## rplB (Large ribosomal subunit protein uL2) in Proteus mirabilis [B4F1I7]

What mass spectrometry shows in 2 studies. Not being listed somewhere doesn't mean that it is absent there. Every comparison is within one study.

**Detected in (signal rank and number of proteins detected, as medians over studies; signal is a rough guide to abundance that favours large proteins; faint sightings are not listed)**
  cultured cells | rank 39 of 1700 (1 study)
  biofilm (Proteus mirabilis with Escherichia coli) | rank 87 of 5300 (1 study)
  biofilm (Proteus mirabilis with Escherichia coli with Enterococcus faecalis) | rank 100 of 5700 (1 study)
  biofilm (Proteus mirabilis with Enterococcus faecalis) | rank 120 of 5000 (1 study)